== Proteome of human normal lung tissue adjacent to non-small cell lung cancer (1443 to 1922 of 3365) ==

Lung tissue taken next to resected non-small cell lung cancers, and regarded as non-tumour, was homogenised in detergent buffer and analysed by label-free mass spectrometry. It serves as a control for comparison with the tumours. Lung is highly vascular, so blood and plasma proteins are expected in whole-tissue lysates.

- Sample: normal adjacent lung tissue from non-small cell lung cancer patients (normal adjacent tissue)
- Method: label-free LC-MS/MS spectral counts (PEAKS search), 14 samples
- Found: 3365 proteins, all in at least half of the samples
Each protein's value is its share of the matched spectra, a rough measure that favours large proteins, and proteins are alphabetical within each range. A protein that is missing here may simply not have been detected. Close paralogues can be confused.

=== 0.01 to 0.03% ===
- AASS – Alpha-aminoadipic semialdehyde synthase, mitochondrial
- ABI1 – Abl interactor 1
- ACAD9 – Complex I assembly factor ACAD9, mitochondrial
- ACOT1 – Acyl-coenzyme A thioesterase 1
- ACSS2 – Acetyl-coenzyme A synthetase, cytoplasmic
- ACSS3 – Acyl-CoA synthetase short-chain family member 3, mitochondrial
- ADD2 – Beta-adducin
- ADPRS – ADP-ribosylhydrolase ARH3
- AFG3L2 – Mitochondrial inner membrane m-AAA protease component AFG3L2
- AGPS – Alkyldihydroxyacetonephosphate synthase, peroxisomal
- AGR2 – Anterior gradient protein 2 homolog
- AGR3 – Anterior gradient protein 3
- ALDH1A2 – Retinal dehydrogenase 2
- ALYREF – THO complex subunit 4
- ANK3 – Ankyrin-3
- ANP32B – Acidic leucine-rich nuclear phosphoprotein 32 family member B
- AOX1 – Aldehyde oxidase
- APOBR – Apolipoprotein B receptor
- APOL1 – Apolipoprotein L1
- ARFIP1 – Arfaptin-1
- ARHGAP17 – Rho GTPase-activating protein 17
- ARHGAP18 – Rho GTPase-activating protein 18
- ARHGEF6 – Rho guanine nucleotide exchange factor 6
- ARHGEF7 – Rho guanine nucleotide exchange factor 7
- ARL1 – ADP-ribosylation factor-like protein 1
- ARL3 – ADP-ribosylation factor-like protein 3
- ARMC10 – Armadillo repeat-containing protein 10
- ARPC3 – Actin-related protein 2/3 complex subunit 3
- ASL – Argininosuccinate lyase
- ATP6V1H – V-type proton ATPase subunit H
- BAG6 – Large proline-rich protein BAG6
- BCAP31 – B-cell receptor-associated protein 31
- BCKDHA – 2-oxoisovalerate dehydrogenase subunit alpha, mitochondrial
- BCL2L13 – Bcl-2-like protein 13
- BSG – Basigin
- BUB3 – Mitotic checkpoint protein BUB3
- CADM1 – Cell adhesion molecule 1
- CAPRIN1 – Caprin-1
- CCDC47 – PAT complex subunit CCDC47
- CD2AP – CD2-associated protein
- CD55 – Complement decay-accelerating factor
- CDH1 – Cadherin-1
- CDK5RAP3 – CDK5 regulatory subunit-associated protein 3
- CGN – Cingulin
- CISD1 – CDGSH iron-sulfur domain-containing protein 1
- CLEC14A – C-type lectin domain family 14 member A
- CLEC3B – Tetranectin
- CLINT1 – Clathrin interactor 1
- CMAS – N-acylneuraminate cytidylyltransferase
- CMPK1 – UMP-CMP kinase
- CNOT1 – CCR4-NOT transcription complex subunit 1
- COPS3 – COP9 signalosome complex subunit 3
- COPS6 – COP9 signalosome complex subunit 6
- CPB2 – Carboxypeptidase B2
- CPM – Carboxypeptidase M
- CPNE1 – Copine-1
- CRYL1 – Lambda-crystallin homolog
- CTBP1 – C-terminal-binding protein 1
- CUL1 – Cullin-1
- CUL3 – Cullin-3
- CYP27A1 – Sterol 26-hydroxylase, mitochondrial
- DCTN4 – Dynactin subunit 4
- DERA – Deoxyribose-phosphate aldolase
- DNAJA1 – DnaJ homolog subfamily A member 1
- DNAJC8 – DnaJ homolog subfamily C member 8
- DOCK2 – Dedicator of cytokinesis protein 2
- DPYD – Dihydropyrimidine dehydrogenase [NADP(+)]
- DRG1 – Developmentally-regulated GTP-binding protein 1
- DYNLT1 – Dynein light chain Tctex-type 1
- DYNLT3 – Dynein light chain Tctex-type 3
- EIF2A – Eukaryotic translation initiation factor 2A
- EIF2AK2 – Interferon-induced, double-stranded RNA-activated protein kinase
- EIF6 – Eukaryotic translation initiation factor 6
- EPB41L1 – Band 4.1-like protein 1
- EPHX2 – Bifunctional epoxide hydrolase 2
- ERAP2 – Endoplasmic reticulum aminopeptidase 2
- ERGIC1 – Endoplasmic reticulum-Golgi intermediate compartment protein 1
- ERMP1 – Endoplasmic reticulum metallopeptidase 1
- EWSR1 – RNA-binding protein EWS
- EXOC1 – Exocyst complex component 1
- EXOC2 – Exocyst complex component 2
- EXOC5 – Exocyst complex component 5
- EXOC7 – Exocyst complex component 7
- FABP3 – Fatty acid-binding protein, heart
- FAF2 – FAS-associated factor 2
- FAM98B – Protein FAM98B
- FBXO7 – F-box only protein 7
- FDXR – NADPH:adrenodoxin oxidoreductase, mitochondrial
- FECH – Ferrochelatase, mitochondrial
- FIS1 – Mitochondrial fission 1 protein
- FKBP3 – Peptidyl-prolyl cis-trans isomerase FKBP3
- FKBP5 – Peptidyl-prolyl cis-trans isomerase FKBP5
- FKBP8 – Peptidyl-prolyl cis-trans isomerase FKBP8
- FNTA – Protein farnesyltransferase/geranylgeranyltransferase type-1 subunit alpha
- FXR1 – RNA-binding protein FXR1
- GALE – UDP-glucose 4-epimerase
- GAPVD1 – GTPase-activating protein and VPS9 domain-containing protein 1
- GLRX3 – Glutaredoxin-3
- GNA13 – Guanine nucleotide-binding protein subunit alpha-13
- GNL1 – Guanine nucleotide-binding protein-like 1
- GPX3 – Glutathione peroxidase 3
- GPX4 – Phospholipid hydroperoxide glutathione peroxidase GPX4
- GSPT1 – Eukaryotic peptide chain release factor GTP-binding subunit ERF3A
- GSTM2 – Glutathione S-transferase Mu 2
- HACD3 – Very-long-chain (3R)-3-hydroxyacyl-CoA dehydratase 3
- HINT1 – Adenosine 5'-monophosphoramidase HINT1
- HINT2 – Adenosine 5'-monophosphoramidase HINT2
- HLA-DPA1 – HLA class II histocompatibility antigen, DP alpha 1 chain
- HS1BP3 – HCLS1-binding protein 3
- HSPA12A – Heat shock 70 kDa protein 12A
- HSPA2 – Heat shock-related 70 kDa protein 2
- IFIT5 – Interferon-induced protein with tetratricopeptide repeats 5
- IGHA2 – Immunoglobulin heavy constant alpha 2
- IPO9 – Importin-9
- IRF2BP2 – Interferon regulatory factor 2-binding protein 2
- ISOC2 – Isochorismatase domain-containing protein 2
- IST1 – IST1 homolog
- ITGA2B – Integrin alpha-IIb
- ITGA5 – Integrin alpha-5
- ITGB4 – Integrin beta-4
- KHDRBS1 – KH domain-containing, RNA-binding, signal transduction-associated protein 1
- KPNA3 – Importin subunit alpha-4
- KPNA6 – Importin subunit alpha-7
- LAMA5 – Laminin subunit alpha-5
- LAMP2 – Lysosome-associated membrane glycoprotein 2
- LAMTOR1 – Ragulator complex protein LAMTOR1
- LASP1 – LIM and SH3 domain protein 1
- LIMA1 – LIM domain and actin-binding protein 1
- LSS – Lanosterol synthase
- LTBP4 – Latent-transforming growth factor beta-binding protein 4
- LYN – Tyrosine-protein kinase Lyn
- LYPLA1 – Acyl-protein thioesterase 1
- LYPLA2 – Acyl-protein thioesterase 2
- MAVS – Mitochondrial antiviral-signaling protein
- MB – Myoglobin
- METAP2 – Methionine aminopeptidase 2
- MFGE8 – Lactadherin
- MGLL – Monoglyceride lipase
- MMP2 – 72 kDa type IV collagenase
- MMP9 – Matrix metalloproteinase-9
- MNDA – Myeloid cell nuclear differentiation antigen
- MTA2 – Metastasis-associated protein MTA2
- MTARC2 – Mitochondrial amidoxime reducing component 2
- MTDH – Protein LYRIC
- MTX2 – Metaxin-2
- MUC1 – Mucin-1
- MYADM – Myeloid-associated differentiation marker
- MYO1F/MYO1E – Unconventional myosin-If
- NAPG – Gamma-soluble NSF attachment protein
- NASP – Nuclear autoantigenic sperm protein
- NCALD – Neurocalcin-delta
- NCF1 – Neutrophil cytosol factor 1
- NDUFA10 – NADH dehydrogenase [ubiquinone] 1 alpha subcomplex subunit 10, mitochondrial
- NDUFS2 – NADH dehydrogenase [ubiquinone] iron-sulfur protein 2, mitochondrial
- NDUFV2 – NADH dehydrogenase [ubiquinone] flavoprotein 2, mitochondrial
- NIPSNAP2 – Protein NipSnap homolog 2
- NIT1 – Deaminated glutathione amidase
- NMT1 – Glycylpeptide N-tetradecanoyltransferase 1
- NPTN – Neuroplastin
- NSUN2 – RNA cytosine C(5)-methyltransferase NSUN2
- NT5C2 – Cytosolic purine 5'-nucleotidase
- NUP93 – Nuclear pore complex protein Nup93
- OGFR – Opioid growth factor receptor
- PARP14 – Protein mono-ADP-ribosyltransferase PARP14
- PBDC1 – Protein PBDC1
- PCBP2 – Poly(rC)-binding protein 2
- PCNA – Proliferating cell nuclear antigen
- PDCD6 – Programmed cell death protein 6
- PGM3 – Phosphoacetylglucosamine mutase
- PLAA – Phospholipase A-2-activating protein
- PLBD1 – Phospholipase B-like 1
- PLCB3 – 1-phosphatidylinositol 4,5-bisphosphate phosphodiesterase beta-3
- PLD3 – 5'-3' exonuclease PLD3
- PPCS – Phosphopantothenate--cysteine ligase
- PPFIBP1 – Liprin-beta-1
- PPM1A – Protein phosphatase 1A
- PPME1 – Protein phosphatase methylesterase 1
- PPP2R5D – Serine/threonine-protein phosphatase 2A 56 kDa regulatory subunit delta isoform
- PRKAG1 – 5'-AMP-activated protein kinase subunit gamma-1
- PRKAR2B – cAMP-dependent protein kinase type II-beta regulatory subunit
- PRPSAP2 – Phosphoribosyl pyrophosphate synthase-associated protein 2
- PRRC2C – Protein PRRC2C
- PSMB9 – Proteasome subunit beta type-9
- PSMD14 – 26S proteasome non-ATPase regulatory subunit 14
- PTRHD1 – Putative peptidyl-tRNA hydrolase PTRHD1
- QNG1 – Queuosine 5'-phosphate N-glycosylase/hydrolase
- QSOX1 – Sulfhydryl oxidase 1
- RAB11A – Ras-related protein Rab-11A
- RAB18 – Ras-related protein Rab-18
- RAB6A – Ras-related protein Rab-6A
- RABGGTA – Geranylgeranyl transferase type-2 subunit alpha
- RAC2 – Ras-related C3 botulinum toxin substrate 2
- RANBP1 – Ran-specific GTPase-activating protein
- RANBP3 – Ran-binding protein 3
- RANGAP1 – Ran GTPase-activating protein 1
- RBM25 – RNA-binding protein 25
- RBM39 – RNA-binding protein 39
- RBMX – RNA-binding motif protein, X chromosome
- RCC1 – Regulator of chromosome condensation
- RCSD1 – CapZ-interacting protein
- RIC8A – Chaperone Ric-8A
- RMDN1 – Regulator of microtubule dynamics protein 1
- RMDN3 – Regulator of microtubule dynamics protein 3
- RNASET2 – Ribonuclease T2
- ROCK1 – Rho-associated protein kinase 1
- RPIA – Ribose-5-phosphate isomerase
- RPL13A – Large ribosomal subunit protein uL13
- RPL9 – Large ribosomal subunit protein uL6
- RPS14 – Small ribosomal subunit protein uS11
- RPS15A – Small ribosomal subunit protein uS8
- RPS19 – Small ribosomal subunit protein eS19
- RPS21 – Small ribosomal subunit protein eS21
- RPS27A – Ubiquitin-ribosomal protein eS31 fusion protein
- RPS7 – Small ribosomal subunit protein eS7
- RTCA – RNA 3'-terminal phosphate cyclase
- RTN3 – Reticulon-3
- S100A12 – Protein S100-A12
- S100A13 – Protein S100-A13
- SAE1 – SUMO-activating enzyme subunit 1
- SCPEP1 – Retinoid-inducible serine carboxypeptidase
- SDCBP – Syntenin-1
- SEC22B – Vesicle-trafficking protein SEC22b
- SEC23B – Protein transport protein Sec23B
- SEC23IP – SEC23-interacting protein
- SEL1L – Protein sel-1 homolog 1
- SEPTIN4 – Septin-4
- SEPTIN6 – Septin-6
- SFXN1 – Sideroflexin-1
- SGCB – Beta-sarcoglycan
- SH3KBP1 – SH3 domain-containing kinase-binding protein 1
- SKIC3 – Superkiller complex protein 3
- SLC25A20 – Mitochondrial carnitine/acylcarnitine carrier protein
- SLC3A2 – Amino acid transporter heavy chain SLC3A2
- SLFN5 – Schlafen family member 5
- SMC3 – Structural maintenance of chromosomes protein 3
- SMS – Spermine synthase
- SNRNP70 – U1 small nuclear ribonucleoprotein 70 kDa
- SNRPA1 – U2 small nuclear ribonucleoprotein A'
- SNU13 – NHP2-like protein 1
- SPR – Sepiapterin reductase
- SRP54 – Signal recognition particle subunit SRP54
- SRP68 – Signal recognition particle subunit SRP68
- SRRT – Serrate RNA effector molecule homolog
- SSR4 – Translocon-associated protein subunit delta
- STOML2 – Stomatin-like protein 2, mitochondrial
- STT3A – Dolichyl-diphosphooligosaccharide--protein glycosyltransferase subunit STT3A
- STX7 – Syntaxin-7
- STXBP3 – Syntaxin-binding protein 3
- SUB1 – Activated RNA polymerase II transcriptional coactivator p15
- SUGT1 – Protein SGT1 homolog
- SUMF2 – Inactive C-alpha-formylglycine-generating enzyme 2
- SVIL – Supervillin
- SYK – Tyrosine-protein kinase SYK
- SYNPO2 – Synaptopodin-2
- SYPL1 – Synaptophysin-like protein 1
- TACC1 – Transforming acidic coiled-coil-containing protein 1
- TAPBP – Tapasin
- TARDBP – TAR DNA-binding protein 43
- TBCB – Tubulin-folding cofactor B
- TBL2 – Transducin beta-like protein 2
- TIMM44 – Mitochondrial import inner membrane translocase subunit TIM44
- TM9SF3 – Transmembrane 9 superfamily member 3
- TMED2 – Transmembrane emp24 domain-containing protein 2
- TMED9 – Transmembrane emp24 domain-containing protein 9
- TOM1 – Target of Myb1 membrane trafficking protein
- TPD52 – Tumor protein D52
- TPM3 – Tropomyosin alpha-3 chain
- TRAP1 – Heat shock protein 75 kDa, mitochondrial
- TRIOBP – TRIO and F-actin-binding protein
- TUBA4A – Tubulin alpha-4A chain
- TUBB3 – Tubulin beta-3 chain
- TWF1 – Twinfilin-1
- TXNDC17 – Thioredoxin domain-containing protein 17
- TXNRD2 – Thioredoxin reductase 2, mitochondrial
- UBAP2L – Ubiquitin-associated protein 2-like
- UCHL1 – Ubiquitin carboxyl-terminal hydrolase isozyme L1
- UNC13D – Protein unc-13 homolog D
- UROD – Uroporphyrinogen decarboxylase
- VPS28 – Vacuolar protein sorting-associated protein 28 homolog
- WFS1 – Wolframin
- YAP1 – Transcriptional coactivator YAP1
- ZC3HAV1 – Zinc finger CCCH-type antiviral protein 1

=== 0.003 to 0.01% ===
- AAK1 – AP2-associated protein kinase 1
- ABLIM1 – Actin-binding LIM protein 1
- ACOT13 – Acyl-coenzyme A thioesterase 13
- AGK – Acylglycerol kinase, mitochondrial
- AGO1 – Protein argonaute-1
- AHSA1 – Activator of 90 kDa heat shock protein ATPase homolog 1
- AIDA – Axin interactor, dorsalization-associated protein
- ALDH4A1 – Delta-1-pyrroline-5-carboxylate dehydrogenase, mitochondrial
- ALDH5A1 – Succinate-semialdehyde dehydrogenase, mitochondrial
- APOC3 – Apolipoprotein C-III
- ARFGEF2 – Brefeldin A-inhibited guanine nucleotide-exchange protein 2
- ARHGEF2 – Rho guanine nucleotide exchange factor 2
- ARSA – Arylsulfatase A
- ATP2A3 – Sarcoplasmic/endoplasmic reticulum calcium ATPase 3
- ATP5MF – ATP synthase F(0) complex subunit f, mitochondrial
- BPI – Bactericidal permeability-increasing protein
- BST2 – Bone marrow stromal antigen 2
- C4A – Complement C4-A
- CARHSP1 – Calcium-regulated heat-stable protein 1
- CARMIL1 – F-actin-uncapping protein LRRC16A
- CBR3 – Carbonyl reductase [NADPH] 3
- CCDC6 – Coiled-coil domain-containing protein 6
- CFHR5 – Complement factor H-related protein 5
- CHCHD3 – MICOS complex subunit MIC19
- CMA1 – Chymase
- COBLL1 – Cordon-bleu protein-like 1
- COLGALT1 – Procollagen galactosyltransferase 1
- COMMD9 – COMM domain-containing protein 9
- COQ9 – Ubiquinone biosynthesis protein COQ9, mitochondrial
- COX4I1 – Cytochrome c oxidase subunit 4 isoform 1, mitochondrial
- CPSF1 – Cleavage and polyadenylation specificity factor subunit 1
- CSNK2A1/CSNK2A3 – Casein kinase II subunit alpha
- DDRGK1 – DDRGK domain-containing protein 1
- DEK – Protein DEK
- DNAJA2 – DnaJ homolog subfamily A member 2
- DNAJC3 – DnaJ homolog subfamily C member 3
- DOCK11 – Dedicator of cytokinesis protein 11
- DTX3L – E3 ubiquitin-protein ligase DTX3L
- DYNLL1 – Dynein light chain 1, cytoplasmic
- ECI1 – Enoyl-CoA delta isomerase 1, mitochondrial
- EML1 – Echinoderm microtubule-associated protein-like 1
- EML3 – Echinoderm microtubule-associated protein-like 3
- EPS8 – Epidermal growth factor receptor kinase substrate 8
- ETFDH – Electron transfer flavoprotein-ubiquinone oxidoreductase, mitochondrial
- ETHE1 – Persulfide dioxygenase ETHE1, mitochondrial
- EVL – Ena/VASP-like protein
- FAHD1 – Oxaloacetate tautomerase FAHD1, mitochondrial
- FCSK – L-fucose kinase
- GALT – Galactose-1-phosphate uridylyltransferase
- GBF1 – Golgi-specific brefeldin A-resistance guanine nucleotide exchange factor 1
- GBP2 – Guanylate-binding protein 2
- GCLM – Glutamate--cysteine ligase regulatory subunit
- GIMAP5 – GTPase IMAP family member 5
- GIPC1 – PDZ domain-containing protein GIPC1
- GIT1 – ARF GTPase-activating protein GIT1
- GMPPA – Mannose-1-phosphate guanylyltransferase regulatory subunit alpha
- GNAI1 – Guanine nucleotide-binding protein G(i) subunit alpha-1
- GNG12 – Guanine nucleotide-binding protein G(I)/G(S)/G(O) subunit gamma-12
- GNS – N-acetylglucosamine-6-sulfatase
- GRIPAP1 – GRIP1-associated protein 1
- GSDMD – Gasdermin-D
- GSTM1 – Glutathione S-transferase Mu 1
- GUK1 – Guanylate kinase
- GYS1 – Glycogen [starch] synthase, muscle
- HLA-E – HLA class I histocompatibility antigen, alpha chain E
- HMBS – Porphobilinogen deaminase
- HNRNPA0 – Heterogeneous nuclear ribonucleoprotein A0
- HNRNPH3 – Heterogeneous nuclear ribonucleoprotein H3
- IGF2BP2 – Insulin-like growth factor 2 mRNA-binding protein 2
- IGHG4 – Immunoglobulin heavy constant gamma 4
- IGKV3-20 – Immunoglobulin kappa variable 3-20
- JCHAIN – Immunoglobulin J chain
- KANK3 – KN motif and ankyrin repeat domain-containing protein 3
- KDSR – 3-ketodihydrosphingosine reductase
- KIF13B – Kinesin-like protein KIF13B
- KYNU – Kynureninase
- LEMD2 – LEM domain-containing protein 2
- LIMD1 – LIM domain-containing protein 1
- LRPAP1 – Alpha-2-macroglobulin receptor-associated protein
- LRRK2 – Leucine-rich repeat serine/threonine-protein kinase 2
- LSM2 – U6 snRNA-associated Sm-like protein LSm2
- LTBP1 – Latent-transforming growth factor beta-binding protein 1
- LUC7L2 – Putative RNA-binding protein Luc7-like 2
- MAN2B1 – Lysosomal alpha-mannosidase
- MAP2K1 – Dual specificity mitogen-activated protein kinase kinase 1
- MAPK14 – Mitogen-activated protein kinase 14
- MAT2B – Methionine adenosyltransferase 2 subunit beta
- MECP2 – Methyl-CpG-binding protein 2
- MIF – Macrophage migration inhibitory factor
- MMRN2 – Multimerin-2
- MMS19 – MMS19 nucleotide excision repair protein homolog
- MMUT – Methylmalonyl-CoA mutase, mitochondrial
- MPI – Mannose-6-phosphate isomerase
- MRI1 – Methylthioribose-1-phosphate isomerase
- NAP1L4 – Nucleosome assembly protein 1-like 4
- NCSTN – Nicastrin
- NDUFB9 – NADH dehydrogenase [ubiquinone] 1 beta subcomplex subunit 9
- NEK7 – Serine/threonine-protein kinase Nek7
- NME3 – Nucleoside diphosphate kinase 3
- NOMO3/NOMO1/NOMO2 – BOS complex subunit NOMO3
- NOP56 – Nucleolar protein 56
- NPLOC4 – Nuclear protein localization protein 4 homolog
- NUCB2 – Nucleobindin-2
- NUMB – Protein numb homolog
- NUTF2 – Nuclear transport factor 2
- OCIAD1 – OCIA domain-containing protein 1
- OSBP – Oxysterol-binding protein 1
- OSBPL8/OSBPL5 – Oxysterol-binding protein-related protein 8
- PALD1 – Paladin
- PDCD10 – Programmed cell death protein 10
- PF4 – Platelet factor 4
- PGM2L1 – Glucose 1,6-bisphosphate synthase
- PIP4K2A – Phosphatidylinositol 5-phosphate 4-kinase type-2 alpha
- PKLR – Pyruvate kinase PKLR
- PLCG2 – 1-phosphatidylinositol 4,5-bisphosphate phosphodiesterase gamma-2
- PLS1 – Plastin-1
- PMPCB – Mitochondrial-processing peptidase subunit beta
- PPP1R12C – Protein phosphatase 1 regulatory subunit 12C
- PPP2R5A – Serine/threonine-protein phosphatase 2A 56 kDa regulatory subunit alpha isoform
- PPP5C – Serine/threonine-protein phosphatase 5
- PRCP – Lysosomal Pro-X carboxypeptidase
- PRPSAP1 – Phosphoribosyl pyrophosphate synthase-associated protein 1
- PSAP – Prosaposin
- PSIP1 – PC4 and SFRS1-interacting protein
- PSMB5 – Proteasome subunit beta type-5
- PTER – N-acetyltaurine hydrolase
- PTGS1 – Prostaglandin G/H synthase 1
- PTK2 – Focal adhesion kinase 1
- QKI – KH domain-containing RNA-binding protein QKI
- RAB27B – Ras-related protein Rab-27B
- RAB32 – Ras-related protein Rab-32
- RALGAPB – Ral GTPase-activating protein subunit beta
- RAP1BL/RAP1B – Ras-related protein Rap-1b-like protein
- RAP1GDS1 – Rap1 GTPase-GDP dissociation stimulator 1
- RAPH1 – Ras-associated and pleckstrin homology domains-containing protein 1
- RBP1 – Retinol-binding protein 1
- RBPMS – RNA-binding protein with multiple splicing
- RHOT1 – Mitochondrial Rho GTPase 1
- RIGI – Antiviral innate immune response receptor RIG-I
- RP2 – Protein XRP2
- RPL17 – Large ribosomal subunit protein uL22
- RPRD1B – Regulation of nuclear pre-mRNA domain-containing protein 1B
- RPS17 – Small ribosomal subunit protein eS17
- RPS18 – Small ribosomal subunit protein uS13
- RPS20 – Small ribosomal subunit protein uS10
- RPS8 – Small ribosomal subunit protein eS8
- RTN1 – Reticulon-1
- SARS2 – Serine--tRNA ligase, mitochondrial
- SCN7A – Sodium channel protein type 7 subunit alpha
- SCRIB – Protein scribble homolog
- SEC24B – Protein transport protein Sec24B
- SEC63 – Translocation protein SEC63 homolog
- SFTPD – Pulmonary surfactant-associated protein D
- SKIC2 – Superkiller complex protein 2
- SLC25A1 – Tricarboxylate transport protein, mitochondrial
- SLC25A13 – Electrogenic aspartate/glutamate antiporter SLC25A13, mitochondrial
- SLC25A6 – ADP/ATP translocase 3
- SNX12 – Sorting nexin-12
- SNX27 – Sorting nexin-27
- SNX4 – Sorting nexin-4
- SNX9 – Sorting nexin-9
- SORD – Sorbitol dehydrogenase
- SPARC – SPARC
- SPARCL1 – SPARC-like protein 1
- SRC – Proto-oncogene tyrosine-protein kinase Src
- SRSF2 – Serine/arginine-rich splicing factor 2
- SRSF3 – Serine/arginine-rich splicing factor 3
- SRSF7 – Serine/arginine-rich splicing factor 7
- SSH3 – Protein phosphatase Slingshot homolog 3
- STAM – Signal transducing adapter molecule 1
- STIM1 – Stromal interaction molecule 1
- STING1 – Stimulator of interferon genes protein
- SUPT5H – Transcription elongation factor SPT5
- TBCD – Tubulin-specific chaperone D
- TBL1XR1 – F-box-like/WD repeat-containing protein TBL1XR1
- TFG – Protein TFG
- THBD – Thrombomodulin
- THOC2 – THO complex subunit 2
- THRAP3 – Thyroid hormone receptor-associated protein 3
- THUMPD1 – THUMP domain-containing protein 1
- TMEM109 – Voltage-gated monoatomic cation channel TMEM109
- TMX1 – Thioredoxin-related transmembrane protein 1
- TOLLIP – Toll-interacting protein
- TOMM22 – Mitochondrial import receptor subunit TOM22 homolog
- TOMM40 – Mitochondrial import receptor subunit TOM40 homolog
- TRA2B – Transformer-2 protein homolog beta
- TTLL12 – Tubulin--tyrosine ligase-like protein 12
- TUBB2A – Tubulin beta-2A chain
- TUBG1/TUBG2 – Tubulin gamma-1 chain
- UBE2D3/UBE2D2 – Ubiquitin-conjugating enzyme E2 D3
- UBE2V1 – Ubiquitin-conjugating enzyme E2 variant 1
- UBE2V2 – Ubiquitin-conjugating enzyme E2 variant 2
- UBXN1 – UBX domain-containing protein 1
- UFC1 – Ubiquitin-fold modifier-conjugating enzyme 1
- UQCRB – Cytochrome b-c1 complex subunit 7
- YBX3 – Y-box-binding protein 3
- YES1 – Tyrosine-protein kinase Yes
- ZNF185 – Zinc finger protein 185